## APZ42_024146 (Glutaminyl-tRNA synthetase), Daphnia magna

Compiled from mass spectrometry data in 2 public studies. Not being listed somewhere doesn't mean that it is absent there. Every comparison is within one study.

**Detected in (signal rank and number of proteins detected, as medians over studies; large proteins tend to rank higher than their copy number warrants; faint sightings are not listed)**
- whole body [rank 800 of 4400 (1 study)]
- gut [rank 1400 of 5000 (1 study)]
- whole organism [rank 1500 of 2300 (1 study)]